Homo sapiens Ras-associating and dilute domain-containing protein (RADIL)

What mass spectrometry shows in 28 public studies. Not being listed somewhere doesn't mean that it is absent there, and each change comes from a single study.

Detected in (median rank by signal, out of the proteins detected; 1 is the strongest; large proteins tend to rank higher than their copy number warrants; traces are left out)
* iPSC-derived dopaminergic neurons: #4500 of 8800 (1 study)
* HEK293T cells: #4600 of 8200 (2 studies, 3600 to 5500)
* germinal vesicle oocytes: #4000 of 6000 (1 study)
* SH-SY5Y cells: #5200 of 8700 (3 studies, 4200 to 6200)
* medulloblastoma: #5000 of 8200 (1 study)
* iPSC-derived cardiomyocytes: #5200 of 8800 (2 studies, 3100 to 7400)
* cardiac organoids: #4500 of 6600 (1 study)
* medulloblastoma tumor: #5100 of 8300 (1 study)
* NCI-H660 cells: #6400 of 9500 (1 study)

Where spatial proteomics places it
* plasma membrane: HEK293 cells

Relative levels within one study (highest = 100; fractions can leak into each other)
* fractions of HEK293T cells: REEP5-positive ER membrane vesicles 100, microsomes 60, whole 32

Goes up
* cortical organoids (IDMA medium) vs undifferentiated iPSCs, in 10-week cortical organoids differentiated from human induced pluripotent stem cells vs human induced pluripotent stem cells (UCLiOO017-A-1 line): quantified only in IDMA organoid (n=3)
* Ngn2-induced neurons (18 days) vs hiPSCs, in human hiPSC-derived Ngn2-induced neurons vs human hiPSCs: 3.7× (n=2)
* day 1 vs day 0 of neuronal differentiation, in H9 human embryonic stem cells differentiating into induced neurons by NGN2 induction: 1.4× (n=2)
* day 2 vs day 0 of neuronal differentiation, in H9 human embryonic stem cells differentiating into induced neurons by NGN2 induction: 2.1× (n=2)
* day 8 vs day 0 of neuronal differentiation, in H9 human embryonic stem cells differentiating into induced neurons by NGN2 induction: 1.4× (n=2)
* day 10 vs day 0 of neuronal differentiation, in H9 human embryonic stem cells differentiating into induced neurons by NGN2 induction: 1.6× (n=2)
* day 12 vs day 0 of neuronal differentiation, in H9 human embryonic stem cells differentiating into induced neurons by NGN2 induction: 1.8× (n=2)
* day 7 of neuronal induction vs undifferentiated iPSCs, in human iPSC-derived cells carrying doxycycline-inducible NGN2, cultured feeder-free: 3.8× (n=3)
* day 14 of neuronal induction vs undifferentiated iPSCs, in human iPSC-derived cells carrying doxycycline-inducible NGN2, cultured feeder-free: 4.5× (n=3)
* day 7 of neuronal differentiation vs undifferentiated iPSCs, in human KOLF2.1J iPSCs differentiated into neurons in culture: 8× (n=5)
* day 10 of neuronal differentiation vs undifferentiated iPSCs, in human KOLF2.1J iPSCs differentiated into neurons in culture: 11× (n=5)
* day 14 of neuronal differentiation vs undifferentiated iPSCs, in human KOLF2.1J iPSCs differentiated into neurons in culture: 11× (n=5)
* day 21 of neuronal differentiation vs undifferentiated iPSCs, in human KOLF2.1J iPSCs differentiated into neurons in culture: 10× (n=5)
* day 28 of neuronal differentiation vs undifferentiated iPSCs, in human KOLF2.1J iPSCs differentiated into neurons in culture: 7.8× (n=5)
* day 4 of differentiation vs day 0 iPSCs, in human Ff-I01 iPSCs differentiated into hepatocyte-like cells in 2D culture: 4.9× (n=2)
* day 7 of differentiation vs day 0 iPSCs, in human Ff-I01 iPSCs differentiated into hepatocyte-like cells in 2D culture: 3× (n=3)
* day 9 of differentiation vs day 0 iPSCs, in human Ff-I01 iPSCs differentiated into hepatocyte-like cells in 2D culture: 3.3× (n=3)
* day 11 of differentiation vs day 0 iPSCs, in human Ff-I01 iPSCs differentiated into hepatocyte-like cells in 2D culture: 1.9× (n=3)
* 2% DMSO vs N2B27 medium without DMSO, in human naive pluripotent stem cells differentiated in 2D culture toward trophectoderm: 1.5×
* temozolomide for 6 days vs untreated, in human U251 glioblastoma cells under continuous temozolomide treatment: 1.9× (n=5)

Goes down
* chronic heat stress 39 °C for 1 day vs 37 °C, wild type, in human HEK293T cells: 4.5× (n=3)
* chronic heat stress 39 °C for 1 day vs 37 °C, Hsp90α knockout, in human HEK293T cells: 2.3× (n=3)
* chronic heat stress 39 °C for 4 days vs 37 °C, Hsp90α knockout, in human HEK293T cells: 1.6× (n=3)
* chronic heat stress 39 °C for 1 day vs 37 °C, Hsp90β knockout, in human HEK293T cells: 1.8× (n=3)
* ATG12 knockout vs wild type, in day-12 induced neurons derived from human H9 embryonic stem cells: 1.5× (n=3)

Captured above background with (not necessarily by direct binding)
* KRAS G12C PhastID pull-down vs no-bait control, in PhastID proximity-labeling streptavidin pull-downs from human A549 cells: quantified only in KRAS G12C bait (n=3)
* KRAS G12D PhastID pull-down vs no-bait control, in PhastID proximity-labeling streptavidin pull-downs from human A549 cells: quantified only in KRAS G12D bait (n=3)
* KRAS G12V PhastID pull-down vs no-bait control, in PhastID proximity-labeling streptavidin pull-downs from human A549 cells: quantified only in KRAS G12V bait (n=3)
* IL-12alpha co-IP vs empty vector, both UV-irradiated, in co-immunoprecipitates from transfected human cells: 2.9× (n=3)
* IL-23alpha co-IP vs empty vector, both UV-irradiated, in co-immunoprecipitates from transfected human cells: 3.3× (n=3)
* wild-type Sec61b pull-down vs control pull-down, in Sec61b pull-downs from human HEK293 cells: quantified only in Sec61b WT (n=2)
* wild-type Sec61b pull-down with ER stress-inducing drug vs control pull-down, in Sec61b pull-downs from human HEK293 cells: quantified only in Sec61b WT + drug (n=2)
* GFP-TRIB3 N-terminal deletion pull-down vs GFP alone, in anti-GFP pull-downs from human HEK293T cells transiently expressing GFP-fusion proteins: quantified only in TRIB3 dN (n=3)
* FLAG-TTC30B pull-down vs untagged Cas9 control pull-down, in anti-FLAG pull-downs from human HEK293T cells: 2.4× (n=6)
* FLAG-TTC30B pull-down vs untagged control, in anti-FLAG pull-downs from human HEK293T cells, serum starved for 16 h: 2.3× (n=6)

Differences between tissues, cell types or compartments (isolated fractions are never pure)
* microsomes vs cell lysate, in human HEK293T cells expressing cleavable epitope-tagged REEP5: 1.7× higher (n=3)
* microsomes vs cell lysate, in human HEK293T cells expressing cleavable epitope-tagged SEC61b: 1.4× higher (n=3)

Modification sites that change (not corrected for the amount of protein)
* S393 phosphorylation (Q96JH8): 8 days vs 0 min of differentiation, in human pluripotent stem cells differentiating into cerebral organoids: 1.5× higher (n=4)